# TGGT1_280610 (signal recognition particle receptor alpha subunit) in Toxoplasma gondii

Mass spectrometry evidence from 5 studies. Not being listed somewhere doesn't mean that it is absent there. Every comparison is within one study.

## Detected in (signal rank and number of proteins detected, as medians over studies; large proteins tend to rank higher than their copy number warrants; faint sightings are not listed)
tachyzoites [#860 of 4400 (3 studies, 730 to 920)]
cultured cells [#1000 of 2600 (1 study)]

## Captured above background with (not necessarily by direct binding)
MyoL-Ty pull-down vs control pull-down, in anti-Ty immunoprecipitations from soluble lysate of Toxoplasma gondii tachyzoites: 2.3× (n=3)